Drosophila melanogaster Dmel\CG2124 (CG2124)

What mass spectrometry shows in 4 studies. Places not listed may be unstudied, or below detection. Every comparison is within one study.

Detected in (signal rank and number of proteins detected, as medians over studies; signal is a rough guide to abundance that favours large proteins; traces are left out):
* S2R+ cells [#3000 of 4300 (1 study)]

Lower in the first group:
* salm knockdown vs wild type, in indirect flight muscles of adult Drosophila melanogaster: 2-fold (n=2)

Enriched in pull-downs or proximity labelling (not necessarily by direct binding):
* Hrp48-GFP pull-down vs GFP alone, in anti-GFP pull-downs from ovaries of transgenic Drosophila melanogaster flies: quantified only in Hrp48 (n=3)
* Vasa-GFP pull-down vs GFP alone, in anti-GFP pull-downs from ovaries of transgenic Drosophila melanogaster flies: quantified only in Vasa (n=3)
* UV crosslinked vs non-crosslinked, in oligo-dT polyA+ RNA pull-downs from Drosophila S2 cells: 10-fold (n=3)